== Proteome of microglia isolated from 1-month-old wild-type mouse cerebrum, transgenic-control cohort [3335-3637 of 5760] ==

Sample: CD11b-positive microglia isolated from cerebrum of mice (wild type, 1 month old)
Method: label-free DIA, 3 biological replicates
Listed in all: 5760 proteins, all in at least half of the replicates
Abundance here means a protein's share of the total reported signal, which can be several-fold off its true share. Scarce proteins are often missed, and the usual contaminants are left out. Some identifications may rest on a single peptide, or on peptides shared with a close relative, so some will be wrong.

Rank	Gene	Accession	Protein	Abundance (ppm)
3335	Eif4g3	Q80XI3	Eukaryotic translation initiation factor 4 gamma 3	19
3336	Dock7	Q8R1A4	Dedicator of cytokinesis protein 7	19
3337	Uckl1	Q91YL3	Uridine-cytidine kinase-like 1	19
3338	Apaf1	O88879	Apoptotic protease-activating factor 1	19
3339	Borcs6	Q9D6W8	BLOC-1-related complex subunit 6	19
3340	Ifit3	Q64345	Interferon-induced protein with tetratricopeptide repeats 3	19
3341	Lmf2	Q8C3X8	Lipase maturation factor 2	19
3342	Fuca2	Q99KR8	Plasma alpha-L-fucosidase	19
3343	Smpd2	O70572	Sphingomyelin phosphodiesterase 2	19
3344	Prrc2a	Q7TSC1	Protein PRRC2A	19
3345	Rfk	Q8CFV9	Riboflavin kinase	19
3346	Eif2b1	Q99LC8	Translation initiation factor eIF2B subunit alpha	19
3347	Degs1	O09005	Sphingolipid delta(4)-desaturase DES1	19
3348	Amfr	Q9R049	E3 ubiquitin-protein ligase AMFR	19
3349	Snx30	Q8CE50	Sorting nexin-30	19
3350	Cherp	Q8CGZ0	Calcium homeostasis endoplasmic reticulum protein	19
3351	Ptprd	Q64487	Receptor-type tyrosine-protein phosphatase delta	19
3352	Cul4b	A2A432	Cullin-4B	19
3353	Spryd4	Q91WK1	SPRY domain-containing protein 4	19
3354	Stub1	Q9WUD1	E3 ubiquitin-protein ligase CHIP	19
3355	Cox6a1	P43024	Cytochrome c oxidase subunit 6A1, mitochondrial	19
3356	Gnpnat1	Q9JK38	Glucosamine 6-phosphate N-acetyltransferase	18
3357	Osbpl2	Q8BX94	Oxysterol-binding protein-related protein 2	18
3358	Eif3g	Q9Z1D1	Eukaryotic translation initiation factor 3 subunit G	18
3359	Mrgbp	Q9DAT2	MRG/MORF4L-binding protein	18
3360	Clcn7	O70496	H(+)/Cl(-) exchange transporter 7	18
3361	Q8VE95	Q8VE95	UPF0598 protein C8orf82 homolog	18
3362	Chid1	Q922Q9	Chitinase domain-containing protein 1	18
3363	Cdc42se2	Q8BGH7	CDC42 small effector protein 2	18
3364	Aldh1l2	Q8K009	Mitochondrial 10-formyltetrahydrofolate dehydrogenase	18
3365	Slc12a5	Q91V14	Solute carrier family 12 member 5	18
3366	Psmg2	Q9EST4	Proteasome assembly chaperone 2	18
3367	Ptpn18	Q61152	Tyrosine-protein phosphatase non-receptor type 18	18
3368	Sympk	Q80X82	Symplekin	18
3369	Hypk	Q9CR41	Huntingtin-interacting protein K	18
3370	Map7d1	A2AJI0	MAP7 domain-containing protein 1	18
3371	Tle3	Q08122	Transducin-like enhancer protein 3	18
3372	Exosc2	Q8VBV3	Exosome complex component RRP4	18
3373	Pter	Q60866	N-acetyltaurine hydrolase	18
3374	Get4	Q9D1H7	Golgi to ER traffic protein 4 homolog	18
3375	Chmp2b	Q8BJF9	Charged multivesicular body protein 2b	18
3376	Mfsd1	Q9DC37	Lysosomal dipeptide transporter MFSD1	18
3377	Arhgap18	Q8K0Q5	Rho GTPase-activating protein 18	18
3378	Hpf1	Q8CFE2	Histone PARylation factor 1	18
3379	Nelfe	P19426	Negative elongation factor E	18
3380	Arid1a	A2BH40	AT-rich interactive domain-containing protein 1A	18
3381	Nrm	Q8VC65	Nurim	18
3382	Becn1	O88597	Beclin-1	18
3383	Supt5h	O55201	Transcription elongation factor SPT5	18
3384	Rab3d	P35276	Ras-related protein Rab-3D	18
3385	Ubtf	P25976	Nucleolar transcription factor 1	18
3386	Oxa1l	Q8BGA9	Mitochondrial inner membrane protein OXA1L	18
3387	Tfrc	Q62351	Transferrin receptor protein 1	18
3388	Nudcd3	Q8R1N4	NudC domain-containing protein 3	18
3389	Stx1b	P61264	Syntaxin-1B	18
3390	Gna11	P21278	Guanine nucleotide-binding protein subunit alpha-11	18
3391	Eif4e3	Q9DBB5	Eukaryotic translation initiation factor 4E type 3	18
3392	Aacs	Q9D2R0	Acetoacetyl-CoA synthetase	18
3393	Slc44a1	Q6X893	Choline transporter-like protein 1	18
3394	Ppwd1	Q8CEC6	Peptidylprolyl isomerase domain and WD repeat-containing protein 1	18
3395	Fabp7	P51880	Fatty acid-binding protein, brain	18
3396	Slc31a1	Q8K211	High affinity copper uptake protein 1	18
3397	Eif2d	Q61211	Eukaryotic translation initiation factor 2D	18
3398	Ncs1	Q8BNY6	Neuronal calcium sensor 1	18
3399	Dlg1	Q811D0	Disks large homolog 1	18
3400	Ccdc134	Q8C7V8	Coiled-coil domain-containing protein 134	18
3401	Rab43	Q8CG50	Ras-related protein Rab-43	18
3402	Srek1	Q8BZX4	Splicing regulatory glutamine/lysine-rich protein 1	18
3403	Fli1	P26323	Friend leukemia integration 1 transcription factor	18
3404	Clec7a	Q6QLQ4	C-type lectin domain family 7 member A	18
3405	Tagln3	Q9R1Q8	Transgelin-3	18
3406	Pgam5	Q8BX10	Serine/threonine-protein phosphatase PGAM5, mitochondrial	18
3407	Nckipsd	Q9ESJ4	NCK-interacting protein with SH3 domain	18
3408	Cyth1	Q9QX11	Cytohesin-1	18
3409	Pi4k2a	Q2TBE6	Phosphatidylinositol 4-kinase type 2-alpha	18
3410	Cbx5	Q61686	Chromobox protein homolog 5	18
3411	Yipf3	Q3UDR8	Protein YIPF3	18
3412	Yipf5	Q9EQQ2	Protein YIPF5	18
3413	Snrnp27	Q8K194	U4/U6.U5 small nuclear ribonucleoprotein 27 kDa protein	18
3414	Ddrgk1	Q80WW9	DDRGK domain-containing protein 1	18
3415	Gabbr1	Q9WV18	Gamma-aminobutyric acid type B receptor subunit 1	18
3416	Gvin1	Q80SU7	Interferon-induced very large GTPase 1	18
3417	Armc8	Q9DBR3	Armadillo repeat-containing protein 8	18
3418	Bcas2	Q9D287	Pre-mRNA-splicing factor SPF27	18
3419	Rptor	Q8K4Q0	Regulatory-associated protein of mTOR	18
3420	Eny2	Q9JIX0	Transcription and mRNA export factor ENY2	18
3421	Pdpk1	Q9Z2A0	3-phosphoinositide-dependent protein kinase 1	18
3422	Tor1aip2	Q8BYU6	Torsin-1A-interacting protein 2	18
3423	Lage3	Q9CR70	EKC/KEOPS complex subunit Lage3	18
3424	Coro2a	Q8C0P5	Coronin-2A	18
3425	Rbbp5	Q8BX09	Retinoblastoma-binding protein 5	18
3426	S100a10	P08207	Protein S100-A10	18
3427	Lrrc8a	Q80WG5	Volume-regulated anion channel subunit LRRC8A	18
3428	Dcakd	Q8BHC4	Dephospho-CoA kinase domain-containing protein	18
3429	Rwdd4	Q9CPR1	RWD domain-containing protein 4	17
3430	Cybb	Q61093	NADPH oxidase 2	17
3431	Cpsf3	Q9QXK7	Cleavage and polyadenylation specificity factor subunit 3	17
3432	Poldip3	Q8BG81	Polymerase delta-interacting protein 3	17
3433	Stam2	O88811	Signal transducing adapter molecule 2	17
3434	Rmdn3	Q3UJU9	Regulator of microtubule dynamics protein 3	17
3435	Atp7a	Q64430	Copper-transporting ATPase 1	17
3436	Ankrd17	Q99NH0	Ankyrin repeat domain-containing protein 17	17
3437	Rbm42	Q91V81	RNA-binding protein 42	17
3438	Q9CRW3	Q9CRW3	UPF0538 protein C2orf76 homolog	17
3439	Bola2	Q8BGS2	BolA-like protein 2	17
3440	Eif4e2	Q8BMB3	Eukaryotic translation initiation factor 4E type 2	17
3441	Coq9	Q8K1Z0	Ubiquinone biosynthesis protein COQ9, mitochondrial	17
3442	Marcksl1	P28667	MARCKS-related protein	17
3443	Eif2ak2	Q03963	Interferon-induced, double-stranded RNA-activated protein kinase	17
3444	Exosc3	Q7TQK4	Exosome complex component RRP40	17
3445	Phka2	Q8BWJ3	Phosphorylase b kinase regulatory subunit alpha, liver isoform	17
3446	Neu4	Q8BZL1	Sialidase-4	17
3447	Echdc2	Q3TLP5	Enoyl-CoA hydratase domain-containing protein 2, mitochondrial	17
3448	Slc46a1	Q6PEM8	Proton-coupled folate transporter	17
3449	Ceacam1	P31809	Cell adhesion molecule CEACAM1	17
3450	Slc39a7	Q31125	Zinc transporter SLC39A7	17
3451	Rdh13	Q8CEE7	Retinol dehydrogenase 13	17
3452	Ap3b2	Q9JME5	AP-3 complex subunit beta-2	17
3453	Vamp2	P63044	Vesicle-associated membrane protein 2	17
3454	Sf3b4	Q8QZY9	Splicing factor 3B subunit 4	17
3455	Alg12	Q8VDB2	Dol-P-Man:Man(7)GlcNAc(2)-PP-Dol alpha-1,6-mannosyltransferase	17
3456	Polr2d	Q9D7M8	DNA-directed RNA polymerase II subunit RPB4	17
3457	Ehd2	Q8BH64	EH domain-containing protein 2	17
3458	Rabgef1	Q9JM13	Rab5 GDP/GTP exchange factor	17
3459	Slc25a15	Q9WVD5	Mitochondrial ornithine transporter 1	17
3460	Tpcn1	Q9EQJ0	Two pore calcium channel protein 1	17
3461	Elp4	Q9ER73	Elongator complex protein 4	17
3462	Slc40a1	Q9JHI9	Ferroportin	17
3463	Cln8	Q9QUK3	Protein CLN8	17
3464	Mff	Q6PCP5	Mitochondrial fission factor	17
3465	Thnsl2	Q80W22	Threonine synthase-like 2	17
3466	Dennd4c	A6H8H2	DENN domain-containing protein 4C	17
3467	Lemd3	Q9WU40	Inner nuclear membrane protein Man1	17
3468	Zc3hav1	Q3UPF5	Zinc finger CCCH-type antiviral protein 1	17
3469	Txndc9	Q9CQ79	Thioredoxin domain-containing protein 9	17
3470	Prkaca	P05132	cAMP-dependent protein kinase catalytic subunit alpha	17
3471	Ppp4r3b	Q922R5	Serine/threonine-protein phosphatase 4 regulatory subunit 3B	17
3472	Eif2b4	Q61749	Translation initiation factor eIF2B subunit delta	17
3473	Zmiz1	Q6P1E1	Zinc finger MIZ domain-containing protein 1	17
3474	Rbm26	Q6NZN0	RNA-binding protein 26	17
3475	Csnk1d	Q9DC28	Casein kinase I isoform delta	17
3476	Ncbp2	Q9CQ49	Nuclear cap-binding protein subunit 2	17
3477	Cdk4	P30285	Cyclin-dependent kinase 4	17
3478	Hykk	Q5U5V2	Hydroxylysine kinase	17
3479	Hspa4l	P48722	Heat shock 70 kDa protein 4L	17
3480	Neu1	O35657	Sialidase-1	17
3481	Slc4a4	O88343	Electrogenic sodium bicarbonate cotransporter 1	17
3482	Pip4p2	Q9CZX7	Type 2 phosphatidylinositol 4,5-bisphosphate 4-phosphatase	17
3483	Ubfd1	Q78JW9	Ubiquitin domain-containing protein UBFD1	17
3484	Arf2	Q8BSL7	ADP-ribosylation factor 2	17
3485	Map1lc3b	Q9CQV6	Microtubule-associated protein 1 light chain 3 beta	17
3486	Pin1	Q9QUR7	Peptidyl-prolyl cis-trans isomerase NIMA-interacting 1	17
3487	Wdr41	Q3UDP0	WD repeat-containing protein 41	17
3488	Clcn4	Q61418	H(+)/Cl(-) exchange transporter 4	17
3489	Mrrf	Q9D6S7	Ribosome-recycling factor, mitochondrial	17
3490	Gpr37l1	Q99JG2	G-protein coupled receptor 37-like 1	17
3491	Hint3	Q9CPS6	Adenosine 5'-monophosphoramidase HINT3	17
3492	Snap25	P60879	Synaptosomal-associated protein 25	17
3493	Isoc2b	Q9DCC7	Isochorismatase domain-containing protein 2B	17
3494	Hars2	Q99KK9	Histidine--tRNA ligase, mitochondrial	17
3495	Ube2b	P63147	Ubiquitin-conjugating enzyme E2 B	16
3496	Gtf3c4	Q8BMQ2	General transcription factor 3C polypeptide 4	16
3497	Nop16	Q9CPT5	Nucleolar protein 16	16
3498	Pex11b	Q9Z210	Peroxisomal membrane protein 11B	16
3499	Bckdhb	Q6P3A8	2-oxoisovalerate dehydrogenase subunit beta, mitochondrial	16
3500	Atg12	Q9CQY1	Ubiquitin-like protein ATG12	16
3501	COA4	Q8BT51	Cytochrome c oxidase assembly factor 4 homolog, mitochondrial	16
3502	Edil3	O35474	EGF-like repeat and discoidin I-like domain-containing protein 3	16
3503	Cab39l	Q9DB16	Calcium-binding protein 39-like	16
3504	Rpl37a	P61514	Large ribosomal subunit protein eL43	16
3505	Nmd3	Q99L48	60S ribosomal export protein NMD3	16
3506	Fbxo7	Q3U7U3	F-box only protein 7	16
3507	Psmb5	O55234	Proteasome subunit beta type-5	16
3508	Unc45a	Q99KD5	Protein unc-45 homolog A	16
3509	Zdhhc20	Q5Y5T1	Palmitoyltransferase ZDHHC20	16
3510	Tbc1d24	Q3UUG6	TBC1 domain family member 24	16
3511	Pkig	O70139	cAMP-dependent protein kinase inhibitor gamma	16
3512	Kdm2b	Q6P1G2	Lysine-specific demethylase 2B	16
3513	Slc35b1	P97858	Solute carrier family 35 member B1	16
3514	Nfkbib	Q60778	NF-kappa-B inhibitor beta	16
3515	P2ry6	Q9ERK9	P2Y purinoceptor 6	16
3516	Golt1b	Q9CR60	Vesicle transport protein GOT1B	16
3517	Rnase4	Q9JJH1	Ribonuclease 4	16
3518	Ppp4r3a	Q6P2K6	Serine/threonine-protein phosphatase 4 regulatory subunit 3A	16
3519	Txlna	Q6PAM1	Alpha-taxilin	16
3520	Kdsr	Q6GV12	3-ketodihydrosphingosine reductase	16
3521	Ppcs	Q8VDG5	Phosphopantothenate--cysteine ligase	16
3522	Cnbp	P53996	CCHC-type zinc finger nucleic acid binding protein	16
3523	App	P12023	Amyloid-beta precursor protein	16
3524	Rprd1a	Q8VDS4	Regulation of nuclear pre-mRNA domain-containing protein 1A	16
3525	Dhodh	O35435	Dihydroorotate dehydrogenase (quinone), mitochondrial	16
3526	Tango2	P54797	Transport and Golgi organization 2 homolog	16
3527	Naa35	Q6PHQ8	N-alpha-acetyltransferase 35, NatC auxiliary subunit	16
3528	Aarsd1	Q3THG9	Alanyl-tRNA editing protein Aarsd1	16
3529	Qrsl1	Q9CZN8	Glutamyl-tRNA(Gln) amidotransferase subunit A, mitochondrial	16
3530	Inpp4b	Q6P1Y8	Type II inositol 3,4-bisphosphate 4-phosphatase	16
3531	Tor1a	Q9ER39	Torsin-1A	16
3532	Ripk2	P58801	Receptor-interacting serine/threonine-protein kinase 2	16
3533	Ahctf1	Q8CJF7	Protein ELYS	16
3534	Crbn	Q8C7D2	Protein cereblon	16
3535	Sec22a	Q8BH47	Vesicle-trafficking protein SEC22a	16
3536	Sltm	Q8CH25	SAFB-like transcription modulator	16
3537	Spi1	P17433	Transcription factor PU.1	16
3538	Kif3b	Q61771	Kinesin-like protein KIF3B	16
3539	Bnip2	O54940	BCL2/adenovirus E1B 19 kDa protein-interacting protein 2	16
3540	Khk	P97328	Ketohexokinase	16
3541	Lsm12	Q9D0R8	Protein LSM12	16
3542	Chchd4	Q8VEA4	Mitochondrial intermembrane space import and assembly protein 40	16
3543	Gcc1	Q9D4H2	GRIP and coiled-coil domain-containing protein 1	16
3544	Tmem167a	Q9CR64	Protein kish-A	16
3545	Mrps23	Q8VE22	Small ribosomal subunit protein mS23	16
3546	Fermt2	Q8CIB5	Fermitin family homolog 2	16
3547	Cpd	O89001	Carboxypeptidase D	16
3548	Lemd2	Q6DVA0	LEM domain-containing protein 2	16
3549	Jak2	Q62120	Tyrosine-protein kinase JAK2	16
3550	Cbln1	Q9R171	Cerebellin-1	16
3551	Plekho2	Q8K124	Pleckstrin homology domain-containing family O member 2	16
3552	Mapt	P10637	Microtubule-associated protein tau	16
3553	Erg28	Q9ERY9	Ergosterol biosynthetic protein 28 homolog	16
3554	Gnat1	P20612	Guanine nucleotide-binding protein G(t) subunit alpha-1	16
3555	Eef1akmt1	Q9CY45	EEF1A lysine methyltransferase 1	16
3556	B3gat3	P58158	Galactosylgalactosylxylosylprotein 3-beta-glucuronosyltransferase 3	16
3557	Atp11c	Q9QZW0	Phospholipid-transporting ATPase 11C	16
3558	Endog	O08600	Endonuclease G, mitochondrial	16
3559	Rab3gap1	Q80UJ7	Rab3 GTPase-activating protein catalytic subunit	16
3560	Scg3	P47867	Secretogranin-3	16
3561	Stau1	Q9Z108	Double-stranded RNA-binding protein Staufen homolog 1	16
3562	Atg16l1	Q8C0J2	Autophagy-related protein 16-1	16
3563	Alg9	Q8VDI9	Alpha-1,2-mannosyltransferase ALG9	16
3564	Bcas1	Q80YN3	Breast carcinoma-amplified sequence 1 homolog	16
3565	Itpr3	P70227	Inositol 1,4,5-trisphosphate-gated calcium channel ITPR3	16
3566	Gys1	Q9Z1E4	Glycogen [starch] synthase, muscle	16
3567	Cmtm4	Q8CJ61	CKLF-like MARVEL transmembrane domain-containing protein 4	16
3568	Bloc1s3	Q5U5M8	Biogenesis of lysosome-related organelles complex 1 subunit 3	16
3569	Wdr7	Q920I9	WD repeat-containing protein 7	16
3570	Rhoq	Q8R527	Rho-related GTP-binding protein RhoQ	16
3571	Gsk3b	Q9WV60	Glycogen synthase kinase-3 beta	16
3572	Ppif	Q99KR7	Peptidyl-prolyl cis-trans isomerase F, mitochondrial	16
3573	Anks1a	P59672	Ankyrin repeat and SAM domain-containing protein 1A	16
3574	Tbk1	Q9WUN2	Serine/threonine-protein kinase TBK1	16
3575	Parp9	Q8CAS9	Protein mono-ADP-ribosyltransferase PARP9	16
3576	Lmbrd2	Q8C561	G-protein coupled receptor-associated protein LMBRD2	16
3577	Capn2	O08529	Calpain-2 catalytic subunit	16
3578	Fam120c	Q8C3F2	Constitutive coactivator of PPAR-gamma-like protein 2	16
3579	Fam234b	Q8BYI8	Protein FAM234B	16
3580	Sv2a	Q9JIS5	Synaptic vesicle glycoprotein 2A	16
3581	Ten1	Q9D7K2	CST complex subunit TEN1	16
3582	Ifi204	P0DOV2	Interferon-activable protein 204	16
3583	Acbd6	Q9D061	Acyl-CoA-binding domain-containing protein 6	16
3584	Chtop	Q9CY57	Chromatin target of PRMT1 protein	15
3585	Ubac1	Q8VDI7	Ubiquitin-associated domain-containing protein 1	15
3586	Trim12a	Q99PQ1	Tripartite motif-containing protein 12A	15
3587	Efr3a	Q8BG67	Protein EFR3 homolog A	15
3588	Dap	Q91XC8	Death-associated protein 1	15
3589	Shoc2	O88520	Leucine-rich repeat protein SHOC-2	15
3590	Lpp	Q8BFW7	Lipoma-preferred partner homolog	15
3591	Atl2	Q6PA06	Atlastin-2	15
3592	Ncdn	Q9Z0E0	Neurochondrin	15
3593	Ankrd46	Q8BTZ5	Ankyrin repeat domain-containing protein 46	15
3594	Chm	Q9QXG2	Rab proteins geranylgeranyltransferase component A 1	15
3595	C3ar1	O09047	C3a anaphylatoxin chemotactic receptor	15
3596	Meak7	Q8K0P3	MTOR-associated protein MEAK7	15
3597	Slc17a6	Q8BLE7	Vesicular glutamate transporter 2	15
3598	Usp15	Q8R5H1	Ubiquitin carboxyl-terminal hydrolase 15	15
3599	Srcin1	Q9QWI6	SRC kinase signaling inhibitor 1	15
3600	Snrpb2	Q9CQI7	U2 small nuclear ribonucleoprotein B''	15
3601	Syngr3	Q8R191	Synaptogyrin-3	15
3602	Cldn11	Q60771	Claudin-11	15
3603	Mlycd	Q99J39	Malonyl-CoA decarboxylase, mitochondrial	15
3604	Dnaja3	Q99M87	DnaJ homolog subfamily A member 3, mitochondrial	15
3605	Bst2	Q8R2Q8	Bone marrow stromal antigen 2	15
3606	Tp53bp1	P70399	TP53-binding protein 1	15
3607	Tmem222	Q8BVA2	Transmembrane protein 222	15
3608	Abcb10	Q9JI39	ATP-binding cassette sub-family B member 10, mitochondrial	15
3609	Rgl2	Q61193	Ral guanine nucleotide dissociation stimulator-like 2	15
3610	Pex14	Q9R0A0	Peroxisomal membrane protein PEX14	15
3611	Msi2	Q920Q6	RNA-binding protein Musashi homolog 2	15
3612	Larp4	Q8BWW4	La-related protein 4	15
3613	Tubgcp2	Q921G8	Gamma-tubulin complex component 2	15
3614	Iqsec2	Q5DU25	IQ motif and SEC7 domain-containing protein 2	15
3615	Bloc1s5	Q8R015	Biogenesis of lysosome-related organelles complex 1 subunit 5	15
3616	Rmc1	Q8VC42	Regulator of MON1-CCZ1 complex	15
3617	Ubqln4	Q99NB8	Ubiquilin-4	15
3618	Tnfrsf1b	P25119	Tumor necrosis factor receptor superfamily member 1B	15
3619	Mocs3	A2BDX3	Adenylyltransferase and sulfurtransferase MOCS3	15
3620	Pde6d	O55057	Retinal rod rhodopsin-sensitive cGMP 3',5'-cyclic phosphodiesterase subunit delta	15
3621	Eif1b	Q9CXU9	Eukaryotic translation initiation factor 1b	15
3622	Znf385a	Q8VD12	Zinc finger protein 385A	15
3623	Dpf2	Q61103	Zinc finger protein ubi-d4	15
3624	Shmt1	P50431	Serine hydroxymethyltransferase, cytosolic	15
3625	Fam50a	Q9WV03	Protein FAM50A	15
3626	Bri3	P28662	Membrane protein BRI3	15
3627	Qtrt1	Q9JMA2	Queuine tRNA-ribosyltransferase catalytic subunit 1	15
3628	Rcbtb2	Q99LJ7	RCC1 and BTB domain-containing protein 2	15
3629	Frg1	P97376	Protein FRG1	15
3630	Naip2	Q9QUK4	Baculoviral IAP repeat-containing protein 1b	15
3631	Enpp5	Q9EQG7	Ectonucleotide pyrophosphatase/phosphodiesterase family member 5	15
3632	Galnt1	O08912	Polypeptide N-acetylgalactosaminyltransferase 1	15
3633	Zmat2	Q9CPW7	Zinc finger matrin-type protein 2	15
3634	Map4k4	P97820	Mitogen-activated protein kinase kinase kinase kinase 4	15
3635	Tomm5	B1AXP6	Mitochondrial import receptor subunit TOM5 homolog	15
3636	Cd48	P18181	CD48 antigen	15
3637	Gca	Q8VC88	Grancalcin	15